**SCO3375 – Lsr2-like protein in Streptomyces coelicolor**

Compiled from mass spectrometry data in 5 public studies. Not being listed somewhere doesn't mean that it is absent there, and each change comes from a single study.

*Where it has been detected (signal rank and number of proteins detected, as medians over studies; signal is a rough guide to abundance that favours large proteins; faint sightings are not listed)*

cultured cells  #140 of 1900 (4 studies, 78 to 360)

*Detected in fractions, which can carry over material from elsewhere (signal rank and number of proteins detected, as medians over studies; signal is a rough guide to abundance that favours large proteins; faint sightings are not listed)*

cultured cells, 70S ribosome fraction  #81 of 380 (1 study)

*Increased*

wblC deletion vs wild type, both treated with tetracycline, in 70S ribosome fractions from Streptomyces coelicolor A3(2) wblC deletion mutant cells vs 70S ribosome fractions from wild-type Streptomyces coelicolor A3(2) cells: 2.4× (n=4)